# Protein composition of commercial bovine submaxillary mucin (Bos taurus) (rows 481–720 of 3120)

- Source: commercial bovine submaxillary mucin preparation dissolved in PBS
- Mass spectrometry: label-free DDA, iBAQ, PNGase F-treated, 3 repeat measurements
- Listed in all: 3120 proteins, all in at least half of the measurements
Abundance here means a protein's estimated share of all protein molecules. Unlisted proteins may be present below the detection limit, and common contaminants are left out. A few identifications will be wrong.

- PPCS, Phosphopantothenoylcysteine synthetase [A0A3S5ZP75]	0.034%
- PAIP1, PAIP1 protein [A5PKG2]	0.034%
- SYPL1, Synaptophysin like 1 [A0A3S5ZPC1]	0.034%
- PCNA, Proliferating cell nuclear antigen [Q3ZBW4]	0.033%
- IL18, Interleukin-18 [Q9TU73]	0.033%
- S100A1, Protein S100-A1 [P02639]	0.033%
- MPI, Mannose-6-phosphate isomerase [Q3SZI0]	0.033%
- SSBP1, Single-stranded DNA-binding protein, mitochondrial [Q32PB0]	0.032%
- LCP1, Lymphocyte cytosolic protein 1 [F1MYX5]	0.032%
- NAGK, N-acetyl-D-glucosamine kinase [Q3SZM9]	0.032%
- FERMT2, FERM domain containing kindlin 2 [A7MB21]	0.032%
- HID1, Chromosome 17 open reading frame 28 ortholog [Q08E22]	0.032%
- NCALD, Neurocalcin-delta [P61602]	0.032%
- RAB7A, Ras-related protein Rab-7a [Q3T0F5]	0.031%
- GPS1, GPS1 protein [A6QR08]	0.031%
- YARS1, Tyrosine--tRNA ligase, cytoplasmic [Q29465]	0.031%
- XPO1, Exportin 1 [E1BE98]	0.031%
- RPS21, Small ribosomal subunit protein eS21 [Q32PB8]	0.031%
- MACROH2A1, Core histone macro-H2A [Q2HJ65]	0.031%
- PSMC2, 26S proteasome regulatory subunit 7 [Q5E9F9]	0.031%
- HNRNPUL2, Heteroous nuclear ribonucleoprotein U like 2 [E1BNQ9]	0.031%
- PSMD3, 26S proteasome non-ATPase regulatory subunit 3 [Q2KJ46]	0.03%
- Q2KIT0, Protein HP-20 homolog	0.03%
- ADSL, Adenylosuccinate lyase [A3KN12]	0.03%
- NIF3L1, NIF3-like protein 1 [Q05B89]	0.03%
- S100A11, Protein S100 [F1MX83]	0.03%
- GAMT, Guanidinoacetate N-methyltransferase [Q2TBQ3]	0.03%
- F2, Prothrombin [P00735]	0.03%
- PLCB4, 1-phosphatidylinositol 4,5-bisphosphate phosphodiesterase [F1MSD7]	0.03%
- CORO1A, Coronin-1A [Q92176]	0.03%
- CTNNB1, Catenin beta-1 [Q0VCX4]	0.03%
- ISOC1, Isochorismatase domain-containing protein 1 [A6QLY4]	0.03%
- MAPK1, Mitogen-activated protein kinase 1 [P46196]	0.029%
- UMPS, Uridine 5'-monophosphate synthase [P31754]	0.029%
- RPS24, Small ribosomal subunit protein eS24 [Q56JU9]	0.029%
- ILF2, Interleukin enhancer binding factor 2 [F2Z4E7]	0.029%
- RPL34, 60S ribosomal protein L34 [F1ML72]	0.029%
- CORO1C, Coronin [A2VDN8]	0.029%
- BANF1, Barrier-to-autointegration factor [P61283]	0.029%
- UFC1, Ubiquitin-fold modifier-conjugating enzyme 1 [Q5E953]	0.029%
- PPP2CA/PPP2CB, Serine/threonine-protein phosphatase 2A catalytic subunit alpha isoform [P67774]	0.029%
- CD44, CD44 antigen [Q29423]	0.029%
- S100A4, Protein S100-A4 [P35466]	0.029%
- HEBP1, Heme-binding protein 1 [Q148C9]	0.028%
- EIF4E, Eukaryotic translation initiation factor 4E [Q9N0T5]	0.028%
- FGA, Fibrinogen alpha chain [P02672]	0.028%
- CBX3, CBX3 protein [A6H7C4]	0.028%
- RBBP9, RB binding protein 9, serine hydrolase [F1MS64]	0.028%
- RPS26, Small ribosomal subunit protein eS26 [Q56JV1]	0.028%
- PGLS, 6-phosphogluconolactonase [Q2TBQ8]	0.028%
- AceCS2, Acetyl-coenzyme A synthetase [Q9BEA3]	0.028%
- RALB, Small monomeric GTPase [A5D977]	0.028%
- BDH2, Dehydrogenase/reductase SDR family member 6 [Q3T046]	0.028%
- STIP1, Stress-induced-phosphoprotein 1 [Q3ZBZ8]	0.028%
- PSMB7, Proteasome subunit beta type-7 [Q2TBP0]	0.028%
- AOX1, Aldehyde oxidase 1 [P48034]	0.027%
- GNAQ, G protein subunit alpha q [E1BA29]	0.027%
- PFN2, Profilin-2 [Q09430]	0.027%
- EPHX2, Epoxide hydrolase 2 [F6QS88]	0.027%
- GOLPH3, Golgi phosphoprotein 3 [Q1RMW9]	0.027%
- NARS, Asparagine--tRNA ligase, cytoplasmic [Q2KJG3]	0.027%
- SRM, Spermidine synthase [E1BM12]	0.027%
- HIBCH, 3-hydroxyisobutyryl-CoA hydrolase, mitochondrial [Q2HJ73]	0.027%
- GMDS, GDP-mannose 4,6-dehydratase [Q3ZBY8]	0.027%
- PDCD4, Programmed cell death protein 4 [A0A3Q1MZU3]	0.027%
- UBE2M, NEDD8-conjugating enzyme Ubc12 [A3KN22]	0.027%
- BPHL, Biphenyl hydrolase-like (Serine hydrolase) [Q2KIX6]	0.027%
- MTAP, S-methyl-5'-thioadenosine phosphorylase [Q3MHF7]	0.027%
- RPS25, Small ribosomal subunit protein eS25 [Q56JX5]	0.027%
- AGR3, Anterior gradient 3, protein disulphide isomerase family member [G3MXN0]	0.027%
- PSMD11, 26S proteasome non-ATPase regulatory subunit 11 [Q2KI42]	0.027%
- GNB1, Guanine nucleotide-binding protein G(I)/G(S)/G(T) subunit beta-1 [P62871]	0.027%
- SOD1, Superoxide dismutase [Cu-Zn] [P00442]	0.026%
- HPD, 4-hydroxyphenylpyruvate dioxygenase [Q5EA20]	0.026%
- DDAH2, Putative hydrolase DDAH2 [Q3SX44]	0.026%
- ERP29, Endoplasmic reticulum resident protein 29 [P81623]	0.026%
- SPR, Sepiapterin reductase [Q17QK8]	0.026%
- RPL23, Large ribosomal subunit protein uL14 [Q3T057]	0.026%
- PDHB, Pyruvate dehydrogenase E1 component subunit beta, mitochondrial [P11966]	0.026%
- EIF3E, Eukaryotic translation initiation factor 3 subunit E [Q3T102]	0.026%
- EIF3B, Eukaryotic translation initiation factor 3 subunit B [A7MB16]	0.026%
- HNRNPA3, Heteroous nuclear ribonucleoprotein A3 [E1BEG2]	0.025%
- CROT, Peroxisomal carnitine O-octanoyltransferase [O19094]	0.025%
- MYLK, Myosin light chain kinase, smooth muscle [Q28824]	0.025%
- CTNNA1, Catenin alpha-1 [Q3MHM6]	0.025%
- RBP4, Retinol-binding protein 4 [P18902]	0.025%
- SPTBN1, Spectrin beta chain [A0A3Q1MXU7]	0.025%
- RAB1A, RAB1A, member RAS onco family [A1L528]	0.024%
- SGTA, Small glutamine-rich tetratricopeptide repeat-containing protein alpha [Q32LM2]	0.024%
- DDAH1, N(G),N(G)-dimethylarginine dimethylaminohydrolase 1 [P56965]	0.024%
- EIF3A, Eukaryotic translation initiation factor 3 subunit A [E1B7R4]	0.024%
- BUB3, Mitotic checkpoint protein BUB3 [Q1JQB2]	0.024%
- EIF3L, Eukaryotic translation initiation factor 3 subunit L [Q3ZCK1]	0.024%
- PSMD2, 26S proteasome non-ATPase regulatory subunit 2 [P56701]	0.024%
- UBE2K, Ubiquitin-conjugating enzyme E2 K [P61085]	0.024%
- LSM8, U6 snRNA-associated Sm-like protein LSm8 [Q3ZCE0]	0.024%
- TSN, Translin [Q08DM8]	0.024%
- U2AF2, Splicing factor U2AF subunit [Q24JZ8]	0.024%
- COL6A3, Collagen type VI alpha 3 chain [E1BB91]	0.024%
- DCPS, m7GpppX diphosphatase [Q8MJJ7]	0.024%
- HIBADH, 3-hydroxyisobutyrate dehydrogenase, mitochondrial [Q2HJD7]	0.024%
- PFKL, ATP-dependent 6-phosphofructokinase, liver type [A1A4J1]	0.024%
- COPS4, COP9 signalosome complex subunit 4 [Q3SZA0]	0.024%
- ZBTB8OS, Protein archease [Q2YDE7]	0.023%
- ATP5F1A, ATP synthase subunit alpha [F1MLB8]	0.023%
- SRSF3, Serine/arginine-rich splicing factor 3 [Q3SZR8]	0.023%
- COPS6, COP9 signalosome complex subunit 6 [A6QQ21]	0.023%
- EIF4H, Eukaryotic translation initiation factor 4H [Q1JPH6]	0.023%
- SNX3, Sorting nexin-3 [Q1RMH8]	0.023%
- ATP1B1, Sodium/potassium-transporting ATPase subunit beta [G3MWR4]	0.023%
- EIF5, Eukaryotic translation initiation factor 5 [F1N0F7]	0.023%
- PFAS, Phosphoribosylformylglycinamidine synthase [F1N4K1]	0.023%
- HYOU1, Hypoxia up-regulated 1 [A0A3Q1MBP1]	0.023%
- RPL12, Large ribosomal subunit protein uL11 [P61284]	0.023%
- RAB27B, Ras-related protein Rab-27B [Q8HZJ5]	0.023%
- PSMC3, Proteasome 26S ATPase subunit 3 [F1MWE0]	0.023%
- LSM2, U6 snRNA-associated Sm-like protein LSm2 [A6QQV3]	0.023%
- DIAPH1, Uncharacterized protein [A0A3Q1LUD9]	0.023%
- GARS1, Glycine--tRNA ligase [A5D7A2]	0.023%
- TTR, Transthyretin [O46375]	0.023%
- COPS2, COP9 signalosome complex subunit 2 [Q24K13]	0.023%
- CA3, Carbonic anhydrase 3 [Q3SZX4]	0.023%
- LMAN1L, Lectin, mannose binding 1 like [E1BJ99]	0.023%
- KCTD12, Potassium channel tetramerization domain containing 12 [G3N3D4]	0.023%
- ETFA, Electron transfer flavoprotein subunit alpha, mitochondrial [Q2KJE4]	0.022%
- PRDX3, Thioredoxin-dependent peroxide reductase, mitochondrial [P35705]	0.022%
- FNTA, Protein farnesyltransferase/geranylgeranyltransferase type-1 subunit alpha [P29702]	0.022%
- PITPNA, Phosphatidylinositol transfer protein alpha isoform [Q2HJ54]	0.022%
- ERH, Enhancer of rudimentary homolog [Q3SZC0]	0.022%
- PSMD6, 26S proteasome non-ATPase regulatory subunit 6 [Q3T0B2]	0.022%
- AP1B1, AP complex subunit beta [A0A3Q1LMB5]	0.022%
- CAVIN1, Caveolae associated protein 1 [E1BNE7]	0.022%
- GFPT1, Glutamine--fructose-6-phosphate transaminase (isomerizing) [F1MZY2]	0.022%
- HDHD2, Haloacid dehalogenase-like hydrolase domain-containing protein 2 [Q3ZCH9]	0.022%
- ARL6IP5, PRA1 family protein 3 [Q5E9M1]	0.022%
- ASS1, Argininosuccinate synthase [P14568]	0.022%
- PSMD1, 26S proteasome non-ATPase regulatory subunit 1 [A7MBA2]	0.022%
- APEX1, DNA repair nuclease/redox regulator APEX1 [P23196]	0.021%
- TKFC, Triokinase/FMN cyclase [Q58DK4]	0.021%
- RANBP1, Ran-specific GTPase-activating protein [Q3T0M7]	0.021%
- RAB14, Ras-related protein Rab-14 [Q3ZBG1]	0.021%
- BLMH, Bleomycin hydrolase [E1BL29]	0.021%
- EIF3F, Eukaryotic translation initiation factor 3 subunit F [E1BLZ8]	0.021%
- SNRPE, Small nuclear ribonucleoprotein E [A4FUI2]	0.021%
- IDE, Insulin-degrading enzyme [Q24K02]	0.021%
- ALDH1L2, 10-formyltetrahydrofolate dehydrogenase [E1BDG9]	0.021%
- GALNT7, Polypeptide N-acetylgalactosaminyltransferase [F1N4Q3]	0.021%
- CD81, CD81 antigen [Q3ZCD0]	0.021%
- ABRACL, Costars family protein ABRACL [Q3ZBN0]	0.021%
- PSMC5, 26S proteasome regulatory subunit 8 [P62194]	0.02%
- CACYBP, Calcyclin-binding protein [Q3T168]	0.02%
- SERPINB6, Serpin B6 [A0A3Q1MJK1]	0.02%
- RBX1, E3 ubiquitin-protein ligase RBX1 [Q2HJI9]	0.02%
- CATHL1, Cathelicidin-1 [P22226]	0.02%
- AOX4, Aldehyde oxidase [E1BL62]	0.02%
- MPST, Sulfurtransferase [Q3MHG3]	0.02%
- PGP, Glycerol-3-phosphate phosphatase [Q2T9S4]	0.02%
- CD63, CD63 antigen [Q9XSK2]	0.02%
- UBE2L3, Ubiquitin-conjugating enzyme E2 L3 [Q3MHP1]	0.02%
- CCT8, T-complex protein 1 subunit theta [Q3ZCI9]	0.02%
- GSR, Glutathione reductase [E1BKZ1]	0.02%
- AHCYL2, Adenosylhomocysteinase 3 [A6QLP2]	0.02%
- ACAA2, 3-ketoacyl-CoA thiolase, mitochondrial [Q3T0R7]	0.019%
- LOC783399, Lipocln_cytosolic_FA-bd_dom domain-containing protein [G3MZU3]	0.019%
- SNX12, SNX12 protein [A6QR61]	0.019%
- PTER, N-acetyltaurine hydrolase [A6QLJ8]	0.019%
- SERPINF1, Pigment epithelium-derived factor [Q95121]	0.019%
- ETHE1, Persulfide dioxygenase ETHE1, mitochondrial [Q3T094]	0.019%
- OSGEP, tRNA N6-adenosine threonylcarbamoyltransferase [Q0VCI1]	0.019%
- DDT, D-dopachrome decarboxylase [A5PK65]	0.019%
- AP1M2, AP-1 complex subunit mu-2 [Q3SYW1]	0.019%
- XPO7, Exportin 7 [A1A4I8]	0.019%
- APOA4, Apolipoprotein A-IV [Q32PJ2]	0.019%
- GSTM4, Glutathione transferase [A1A4L7]	0.019%
- CARKL, Carbohydrate kinase-like [Q1JPE3]	0.019%
- PRMT1, Protein arginine methyltransferase 1 [F6RFE5]	0.019%
- TLN1, Talin 1 [F1MDH3]	0.019%
- DHRS11, Dehydrogenase/reductase SDR family member 11 [Q3ZBV9]	0.019%
- PSMD7, 26S proteasome non-ATPase regulatory subunit 7 [Q3ZBD0]	0.019%
- LOC107131209, Uncharacterized protein [F1MVK1]	0.019%
- SERPINC1, Antithrombin-III [F1MSZ6]	0.019%
- API5, Apoptosis inhibitor 5 [E1BEI0]	0.019%
- ALAD, Delta-aminolevulinic acid dehydratase [Q58DK5]	0.019%
- CTPS2, CTP synthase 2 [Q1RMS2]	0.018%
- ITIH2, Inter-alpha-trypsin inhibitor heavy chain H2 [A0A3Q1LK49]	0.018%
- QARS1, Glutamine--tRNA ligase [Q3MHH4]	0.018%
- OSTF1, Osteoclast-stimulating factor 1 [Q8MJ50]	0.018%
- GMFG, Glia maturation factor gamma [Q56JZ9]	0.018%
- Q2HJH3, Ester hydrolase C11orf54 homolog	0.018%
- AASS, Alpha-aminoadipic semialdehyde synthase, mitochondrial [A8E657]	0.018%
- CSE1L, Exportin-2 [A5D785]	0.018%
- COPS7B, COP9 signalosome complex subunit 7b [Q2KI56]	0.018%
- CLU, Clusterin [P17697]	0.018%
- CAT, Catalase [P00432]	0.018%
- H1-10, H1.10 linker histone [F1MMU4]	0.018%
- SULT1A1, Sulfotransferase 1A1 [P50227]	0.018%
- AHSG, Alpha-2-HS-glycoprotein [P12763]	0.018%
- PPID, Peptidyl-prolyl cis-trans isomerase D [P26882]	0.018%
- DCUN1D1, DCN1-like protein [A0A3Q1MAB7]	0.018%
- PSMD8, 26S proteasome non-ATPase regulatory subunit 8 [Q3SYT7]	0.018%
- AMBP, Protein AMBP [P00978]	0.018%
- NAE1, NEDD8-activating enzyme E1 regulatory subunit [E1B8X4]	0.017%
- RPS28, Small ribosomal subunit protein eS28 [Q56JX6]	0.017%
- PDHA1, Pyruvate dehydrogenase E1 component subunit alpha, somatic form, mitochondrial [A7MB35]	0.017%
- CCT6A, T-complex protein 1 subunit zeta [Q3MHL7]	0.017%
- RNASE4, Ribonuclease 4 [P15467]	0.017%
- DPYSL3, DPYSL3 protein [A7MBI5]	0.017%
- PSPH, Phosphoserine phosphatase [Q2KHU0]	0.017%
- XYLB, Xylulose kinase [Q3SYZ6]	0.017%
- HNRNPA1, Heterogeneous nuclear ribonucleoprotein A1 [P09867]	0.017%
- EIF2S1, Eukaryotic translation initiation factor 2 subunit 1 [P68102]	0.017%
- FUOM, Fucose mutarotase [Q0P563]	0.017%
- TXNRD1, Thioredoxin reductase 1, cytoplasmic [O62768]	0.017%
- TWF1, Twinfilin-1 [Q56JV6]	0.017%
- FLNB, Filamin B [A0A3Q1MQ34]	0.017%
- SKP1, S-phase kinase-associated protein 1 [Q3ZCF3]	0.017%
- DLST, Dihydrolipoyllysine-residue succinyltransferase component of 2-oxoglutarate dehydrogenase complex, mitochondrial [P11179]	0.017%
- RPL37A, Large ribosomal subunit protein eL43 [Q3MIC0]	0.017%
- MAT2B, Methionine adenosyltransferase 2 subunit beta [Q29RI9]	0.017%
- LYPLA1, Acyl-protein thioesterase 1 [Q3MHR0]	0.017%
- OSBPL1A, Oxysterol-binding protein [A0A3Q1MG93]	0.017%
- MIF, Macrophage migration inhibitory factor [P80177]	0.017%
- ARF6, ADP-ribosylation factor 6 [G3N3N1]	0.016%
- PARP1, Poly [ADP-ribose] polymerase 1 [P18493]	0.016%
- ACADSB, Short/branched chain specific acyl-CoA dehydrogenase, mitochondrial [Q5EAD4]	0.016%
- UCHL5, Ubiquitin carboxyl-terminal hydrolase isozyme L5 [Q9XSJ0]	0.016%
- RPS19, Small ribosomal subunit protein eS19 [Q32PD5]	0.016%
- PURB, Purine rich element binding protein B [A0A3Q1MCZ1]	0.016%
- MAGOHB/MAGOH, Protein mago nashi homolog 2 [Q0VC92]	0.016%
- EIF3I, Eukaryotic translation initiation factor 3 subunit I [Q5E966]	0.016%
- Q2KIU3, Protein HP-25 homolog 2	0.016%
- UGGT1, UDP-glucose glycoprotein glucosyltransferase 1 [E1B9R3]	0.016%
- SNTB2, SNTB2 protein [A7YWQ4]	0.016%
- PCBD1, Pterin-4-alpha-carbinolamine dehydratase [Q3ZBD3]	0.016%
- PREP, Prolyl endopeptidase [Q9XTA2]	0.016%
- EIF5A, Eukaryotic translation initiation factor 5A-1 [Q6EWQ7]	0.016%
- HECTD1, E3 ubiquitin-protein ligase [A0A3Q1LHC1]	0.016%
- GSTA4, Glutathione S-transferase A4 [Q5E9G0]	0.016%
- ARHGAP1, Rho GTPase activating protein 1 [F6RWK1]	0.016%
- KARS1, Lysine--tRNA ligase [F1MMK8]	0.016%